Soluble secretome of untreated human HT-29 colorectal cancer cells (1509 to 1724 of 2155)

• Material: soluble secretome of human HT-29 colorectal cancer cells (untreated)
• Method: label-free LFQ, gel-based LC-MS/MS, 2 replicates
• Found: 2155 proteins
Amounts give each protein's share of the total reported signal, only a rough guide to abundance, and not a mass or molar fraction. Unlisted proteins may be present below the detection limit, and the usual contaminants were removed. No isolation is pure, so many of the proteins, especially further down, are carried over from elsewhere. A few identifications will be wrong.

| Symbol | Protein name | Amount (ppm) | Seen in |
| --- | --- | --- | --- |
| CTBS | Di-N-acetylchitobiase | 23 | 2/2 |
| HDDC2 | 5'-deoxynucleotidase HDDC2 | 23 | 2/2 |
| RANGAP1 | Ran GTPase-activating protein 1 | 23 | 1/2 |
| CMAS | N-acylneuraminate cytidylyltransferase | 23 | 1/2 |
| MAPK14 | Mitogen-activated protein kinase 14 | 22 | 2/2 |
| PCSK5 | Proprotein convertase subtilisin/kexin type 5 | 22 | 2/2 |
| IARS2 | Isoleucine--tRNA ligase, mitochondrial | 22 | 2/2 |
| PLTP | Phospholipid transfer protein | 22 | 1/2 |
| VASN | Vasorin | 22 | 2/2 |
| GRHPR | Glyoxylate reductase/hydroxypyruvate reductase | 22 | 1/2 |
| ALDH2 | Aldehyde dehydrogenase, mitochondrial | 22 | 2/2 |
| SRRT | Serrate RNA effector molecule homolog | 22 | 1/2 |
| TAX1BP3 | Tax1-binding protein 3 | 22 | 2/2 |
| ARPC5L | Actin-related protein 2/3 complex subunit 5-like protein | 22 | 1/2 |
| ATXN10 | Ataxin-10 | 22 | 2/2 |
| MEMO1 | Protein MEMO1 | 22 | 2/2 |
| SOD3 | Extracellular superoxide dismutase [Cu-Zn] | 22 | 1/2 |
| AAMP | Angio-associated migratory cell protein | 22 | 2/2 |
| LARP1/LARP1B | La-related protein 1 | 22 | 2/2 |
| CADM4 | Cell adhesion molecule 4 | 22 | 2/2 |
| XRCC1 | DNA repair protein XRCC1 | 22 | 2/2 |
| MLEC | Malectin | 22 | 2/2 |
| EIF4B | Eukaryotic translation initiation factor 4B | 22 | 2/2 |
| U2SURP | U2 snRNP-associated SURP motif-containing protein | 22 | 2/2 |
| CDV3 | Protein CDV3 homolog | 21 | 2/2 |
| RGMB | Repulsive guidance molecule B | 21 | 2/2 |
| SRSF6 | Serine/arginine-rich splicing factor 6 | 21 | 1/2 |
| PSIP1 | PC4 and SFRS1-interacting protein | 21 | 2/2 |
| ST3GAL4 | CMP-N-acetylneuraminate-beta-galactosamide-alpha-2,3-sialyltransferase 4 | 21 | 2/2 |
| POLD1 | DNA polymerase delta catalytic subunit | 21 | 2/2 |
| TNFRSF1A | Tumor necrosis factor receptor superfamily member 1A | 21 | 1/2 |
| HAGH | Hydroxyacylglutathione hydrolase, mitochondrial | 21 | 1/2 |
| MSH2 | DNA mismatch repair protein Msh2 | 21 | 2/2 |
| CLIC3 | Chloride intracellular channel protein 3 | 21 | 2/2 |
| MARCKS | Myristoylated alanine-rich C-kinase substrate | 21 | 2/2 |
| HPCAL1/HPCA/NCALD | Hippocalcin-like protein 1 | 21 | 2/2 |
| HEBP1 | Heme-binding protein 1 | 21 | 2/2 |
| DCTD | Deoxycytidylate deaminase | 21 | 1/2 |
| CKAP5 | Cytoskeleton-associated protein 5 | 21 | 2/2 |
| COCH | Cochlin | 21 | 2/2 |
| ERAP2 | Endoplasmic reticulum aminopeptidase 2 | 20 | 2/2 |
| GALNT6 | Polypeptide N-acetylgalactosaminyltransferase 6 | 20 | 2/2 |
| RPA3 | Replication protein A 14 kDa subunit | 20 | 2/2 |
| NT5C | 5'(3')-deoxyribonucleotidase, cytosolic type | 20 | 2/2 |
| AP1M1 | AP-1 complex subunit mu-1 | 20 | 1/2 |
| EFNB2 | Ephrin-B2 | 20 | 2/2 |
| DCK | Deoxycytidine kinase | 20 | 2/2 |
| PCSK6 | Proprotein convertase subtilisin/kexin type 6 | 20 | 2/2 |
| MVB12A | Multivesicular body subunit 12A | 20 | 2/2 |
| RPL18A | Large ribosomal subunit protein eL20 | 20 | 1/2 |
| CSNK2A1/CSNK2A3 | Casein kinase II subunit alpha | 20 | 1/2 |
| SRSF10/SRSF12 | Serine/arginine-rich splicing factor 10 | 20 | 2/2 |
| PGRMC1 | Membrane-associated progesterone receptor component 1 | 20 | 2/2 |
| TIPRL | TIP41-like protein | 20 | 2/2 |
| PPM1A | Protein phosphatase 1A | 20 | 2/2 |
| AP2S1 | AP-2 complex subunit sigma | 20 | 1/2 |
| NDRG3 | Protein NDRG3 | 20 | 1/2 |
| B3GALT6 | Beta-1,3-galactosyltransferase 6 | 20 | 2/2 |
| AKR7A3 | Aldo-keto reductase family 7 member A3 | 19 | 1/2 |
| SUMF2 | Inactive C-alpha-formylglycine-generating enzyme 2 | 19 | 2/2 |
| MACF1 | Microtubule-actin cross-linking factor 1, isoforms 1/2/3/4/5 | 19 | 2/2 |
| RPL18 | Large ribosomal subunit protein eL18 | 19 | 1/2 |
| USHBP1 | Harmonin-binding protein USHBP1 | 19 | 1/2 |
| ATP6V1G1/ATP6V1G2 | V-type proton ATPase subunit G 1 | 19 | 2/2 |
| MAP2K1 | Dual specificity mitogen-activated protein kinase kinase 1 | 19 | 1/2 |
| RPA2 | Replication protein A 32 kDa subunit | 19 | 1/2 |
| SF3A2 | Splicing factor 3A subunit 2 | 19 | 1/2 |
| VAMP7 | Vesicle-associated membrane protein 7 | 19 | 1/2 |
| HIBADH | 3-hydroxyisobutyrate dehydrogenase, mitochondrial | 19 | 2/2 |
| PPP2R2A/PPP2R2C/PPP2R2B | Serine/threonine-protein phosphatase 2A 55 kDa regulatory subunit B alpha isoform | 19 | 2/2 |
| STAU1 | Double-stranded RNA-binding protein Staufen homolog 1 | 19 | 2/2 |
| GLTP | Glycolipid transfer protein | 19 | 2/2 |
| MOV10 | Helicase MOV-10 | 19 | 2/2 |
| CBX5 | Chromobox protein homolog 5 | 19 | 1/2 |
| NOTCH2/NOTCH2NLA | Neurogenic locus notch homolog protein 2 | 19 | 2/2 |
| B3GNT3 | N-acetyllactosaminide beta-1,3-N-acetylglucosaminyltransferase 3 | 19 | 2/2 |
| C1QBP | Complement component 1 Q subcomponent-binding protein, mitochondrial | 19 | 2/2 |
| LRPPRC | Leucine-rich PPR motif-containing protein, mitochondrial | 19 | 2/2 |
| AP1S1 | AP-1 complex subunit sigma-1A | 19 | 2/2 |
| PLD3 | 5'-3' exonuclease PLD3 | 19 | 2/2 |
| XPO7 | Exportin-7 | 19 | 2/2 |
| FKBP5 | Peptidyl-prolyl cis-trans isomerase FKBP5 | 18 | 2/2 |
| SCLY | Selenocysteine lyase | 18 | 1/2 |
| SCPEP1 | Retinoid-inducible serine carboxypeptidase | 18 | 1/2 |
| RRP9 | U3 small nucleolar RNA-interacting protein 2 | 18 | 1/2 |
| MPST | 3-mercaptopyruvate sulfurtransferase | 18 | 1/2 |
| ETHE1 | Persulfide dioxygenase ETHE1, mitochondrial | 18 | 2/2 |
| SAFB2 | Scaffold attachment factor B2 | 18 | 2/2 |
| PCOLCE2 | Procollagen C-endopeptidase enhancer 2 | 18 | 2/2 |
| CUL5 | Cullin-5 | 18 | 1/2 |
| MGAT4B | Alpha-1,3-mannosyl-glycoprotein 4-beta-N-acetylglucosaminyltransferase B | 18 | 2/2 |
| LUC7L3 | Luc7-like protein 3 | 18 | 1/2 |
| CDC5L | Cell division cycle 5-like protein | 18 | 2/2 |
| CPD | Carboxypeptidase D | 18 | 2/2 |
| RPL28 | Large ribosomal subunit protein eL28 | 18 | 1/2 |
| AFDN | Afadin | 18 | 2/2 |
| SNRPF | Small nuclear ribonucleoprotein F | 18 | 1/2 |
| LAMTOR1 | Ragulator complex protein LAMTOR1 | 18 | 1/2 |
| ABI1 | Abl interactor 1 | 18 | 1/2 |
| DNM1 | Dynamin-1 | 18 | 2/2 |
| GNAI1 | Guanine nucleotide-binding protein G(i) subunit alpha-1 | 17 | 2/2 |
| PGAM5 | Serine/threonine-protein phosphatase PGAM5, mitochondrial | 17 | 2/2 |
| MCMBP | Mini-chromosome maintenance complex-binding protein | 17 | 2/2 |
| PRKAR2A/PRKAR2B | cAMP-dependent protein kinase type II-alpha regulatory subunit | 17 | 1/2 |
| HINT2 | Adenosine 5'-monophosphoramidase HINT2 | 17 | 2/2 |
| SIL1 | Nucleotide exchange factor SIL1 | 17 | 2/2 |
| WDR77 | Methylosome protein WDR77 | 17 | 2/2 |
| SOSTDC1 | Sclerostin domain-containing protein 1 | 17 | 1/2 |
| AP2A2 | AP-2 complex subunit alpha-2 | 17 | 1/2 |
| RPL14 | Large ribosomal subunit protein eL14 | 17 | 1/2 |
| ATP6V1B2 | V-type proton ATPase subunit B, brain isoform | 17 | 2/2 |
| ADK | Adenosine kinase | 17 | 2/2 |
| QNG1 | Queuosine 5'-phosphate N-glycosylase/hydrolase | 17 | 1/2 |
| NPLOC4 | Nuclear protein localization protein 4 homolog | 17 | 2/2 |
| SNRNP40 | U5 small nuclear ribonucleoprotein 40 kDa protein | 17 | 1/2 |
| HGD | Homogentisate 1,2-dioxygenase | 17 | 2/2 |
| CCL5 | C-C motif chemokine 5 | 17 | 1/2 |
| NAE1 | NEDD8-activating enzyme E1 regulatory subunit | 17 | 2/2 |
| CGREF1 | Cell growth regulator with EF hand domain protein 1 | 17 | 2/2 |
| LNPEP | Leucyl-cystinyl aminopeptidase | 17 | 2/2 |
| ZYX | Zyxin | 16 | 2/2 |
| NUDT1 | Oxidized purine nucleoside triphosphate hydrolase | 16 | 1/2 |
| ITM2B | Integral membrane protein 2B | 16 | 2/2 |
| MATN2 | Matrilin-2 | 16 | 2/2 |
| DYNLRB1/DYNLRB2 | Dynein light chain roadblock-type 1 | 16 | 1/2 |
| PROS1 | Vitamin K-dependent protein S | 16 | 2/2 |
| EMG1 | Ribosomal RNA small subunit methyltransferase NEP1 | 16 | 1/2 |
| NPEPL1 | Probable aminopeptidase NPEPL1 | 16 | 2/2 |
| NOMO1 | BOS complex subunit NOMO1 | 16 | 2/2 |
| SQSTM1 | Sequestosome-1 | 16 | 2/2 |
| POLD2 | DNA polymerase delta subunit 2 | 16 | 2/2 |
| TSPAN14 | Tetraspanin-14 | 16 | 1/2 |
| UBLCP1 | Ubiquitin-like domain-containing CTD phosphatase 1 | 16 | 2/2 |
| NUDT19 | Acyl-coenzyme A diphosphatase NUDT19 | 16 | 2/2 |
| PITRM1 | Presequence protease, mitochondrial | 16 | 1/2 |
| SUPT5H | Transcription elongation factor SPT5 | 16 | 1/2 |
| RALY | RNA-binding protein Raly | 16 | 2/2 |
| EIF5 | Eukaryotic translation initiation factor 5 | 16 | 1/2 |
| PARVA | Alpha-parvin | 16 | 2/2 |
| RAP1GDS1 | Rap1 GTPase-GDP dissociation stimulator 1 | 16 | 2/2 |
| HMOX2 | Heme oxygenase 2 | 16 | 2/2 |
| ACO2 | Aconitate hydratase, mitochondrial | 16 | 2/2 |
| ACYP2 | Acylphosphatase-2 | 15 | 1/2 |
| SPRYD4 | SPRY domain-containing protein 4 | 15 | 2/2 |
| NOLC1 | Nucleolar and coiled-body phosphoprotein 1 | 15 | 1/2 |
| LTBP1 | Latent-transforming growth factor beta-binding protein 1 | 15 | 2/2 |
| KDM1A | Lysine-specific histone demethylase 1A | 15 | 1/2 |
| SAFB | Scaffold attachment factor B1 | 15 | 2/2 |
| POLR2E | DNA-directed RNA polymerases I, II, and III subunit RPABC1 | 15 | 1/2 |
| RANBP3 | Ran-binding protein 3 | 15 | 2/2 |
| IFIT2 | Interferon-induced protein with tetratricopeptide repeats 2 | 15 | 1/2 |
| ULBP3/ULBP1 | UL16-binding protein 3 | 15 | 2/2 |
| NCOA5 | Nuclear receptor coactivator 5 | 15 | 1/2 |
| MMP15 | Matrix metalloproteinase-15 | 15 | 1/2 |
| LSM4 | U6 snRNA-associated Sm-like protein LSm4 | 15 | 1/2 |
| ACP5 | Tartrate-resistant acid phosphatase type 5 | 15 | 1/2 |
| CNOT1 | CCR4-NOT transcription complex subunit 1 | 15 | 2/2 |
| NNMT | Nicotinamide N-methyltransferase | 15 | 1/2 |
| LRP6 | Low-density lipoprotein receptor-related protein 6 | 15 | 2/2 |
| HIP1R | Huntingtin-interacting protein 1-related protein | 15 | 2/2 |
| POLR2A | DNA-directed RNA polymerase II subunit RPB1 | 15 | 1/2 |
| UBE2Z | Ubiquitin-conjugating enzyme E2 Z | 15 | 1/2 |
| ARPC1A | Actin-related protein 2/3 complex subunit 1A | 15 | 1/2 |
| INPP1 | Inositol polyphosphate 1-phosphatase | 15 | 2/2 |
| HNMT | Histamine N-methyltransferase | 15 | 1/2 |
| LGALS9/LGALS9B/LGALS9C | Galectin-9 | 15 | 2/2 |
| LANCL1 | Glutathione S-transferase LANCL1 | 15 | 1/2 |
| SF3B5 | Splicing factor 3B subunit 5 | 14 | 1/2 |
| EIF2B2 | Translation initiation factor eIF2B subunit beta | 14 | 2/2 |
| MAN1B1 | Endoplasmic reticulum mannosyl-oligosaccharide 1,2-alpha-mannosidase | 14 | 2/2 |
| ANKFY1 | Rabankyrin-5 | 14 | 2/2 |
| SMARCA5 | SWI/SNF-related matrix-associated actin-dependent regulator of chromatin subfamily A member 5 | 14 | 1/2 |
| SNX2 | Sorting nexin-2 | 14 | 1/2 |
| CCS | Copper chaperone for superoxide dismutase | 14 | 1/2 |
| GALNT3 | Polypeptide N-acetylgalactosaminyltransferase 3 | 14 | 2/2 |
| PDCL3 | Phosducin-like protein 3 | 14 | 1/2 |
| AACS | Acetoacetyl-CoA synthetase | 14 | 2/2 |
| CIAO1 | Probable cytosolic iron-sulfur protein assembly protein CIAO1 | 14 | 1/2 |
| KPNA3 | Importin subunit alpha-4 | 14 | 1/2 |
| CA13 | Carbonic anhydrase 13 | 14 | 1/2 |
| UTRN | Utrophin | 14 | 1/2 |
| EXOSC8 | Exosome complex component RRP43 | 14 | 2/2 |
| NHP2 | H/ACA ribonucleoprotein complex subunit 2 | 14 | 1/2 |
| BYSL | Bystin | 14 | 2/2 |
| AP3M1 | AP-3 complex subunit mu-1 | 14 | 2/2 |
| GLRX | Glutaredoxin-1 | 14 | 1/2 |
| UAP1 | UDP-N-acetylhexosamine pyrophosphorylase | 14 | 2/2 |
| UBQLN1 | Ubiquilin-1 | 14 | 1/2 |
| CIRBP | Cold-inducible RNA-binding protein | 14 | 2/2 |
| BAG6 | Large proline-rich protein BAG6 | 14 | 2/2 |
| ADPGK | ADP-dependent glucokinase | 14 | 2/2 |
| EXOSC7 | Exosome complex component RRP42 | 14 | 1/2 |
| DNAJA1 | DnaJ homolog subfamily A member 1 | 14 | 2/2 |
| EPB41L2 | Band 4.1-like protein 2 | 14 | 1/2 |
| PPWD1 | Peptidylprolyl isomerase domain and WD repeat-containing protein 1 | 14 | 2/2 |
| AK3 | GTP:AMP phosphotransferase AK3, mitochondrial | 14 | 1/2 |
| SERPINF1 | Pigment epithelium-derived factor | 14 | 1/2 |
| COG7 | Conserved oligomeric Golgi complex subunit 7 | 14 | 2/2 |
| COX6B1 | Cytochrome c oxidase subunit 6B1 | 14 | 2/2 |
| PLXNA1 | Plexin-A1 | 14 | 2/2 |
| ICAM1 | Intercellular adhesion molecule 1 | 14 | 1/2 |
| TARDBP | TAR DNA-binding protein 43 | 13 | 1/2 |
| SH3KBP1 | SH3 domain-containing kinase-binding protein 1 | 13 | 1/2 |
| MVD | Diphosphomevalonate decarboxylase | 13 | 1/2 |
| PRKACA/PRKACB | cAMP-dependent protein kinase catalytic subunit alpha | 13 | 1/2 |
| CGN/CGNL1 | Cingulin | 13 | 1/2 |
| WFDC2 | WAP four-disulfide core domain protein 2 | 13 | 1/2 |
| DYNC1I2 | Cytoplasmic dynein 1 intermediate chain 2 | 13 | 2/2 |
| MINK1 | Misshapen-like kinase 1 | 13 | 2/2 |
| EPS8L3 | Epidermal growth factor receptor kinase substrate 8-like protein 3 | 13 | 1/2 |
| UBA3 | NEDD8-activating enzyme E1 catalytic subunit | 13 | 1/2 |
| ETFB | Electron transfer flavoprotein subunit beta | 13 | 1/2 |
| ADGRG1 | Adhesion G-protein coupled receptor G1 | 13 | 1/2 |
| RRM2 | Ribonucleoside-diphosphate reductase subunit M2 | 13 | 2/2 |
| ATF6B | Cyclic AMP-dependent transcription factor ATF-6 beta | 13 | 2/2 |
| EXTL2 | Exostosin-like 2 | 13 | 1/2 |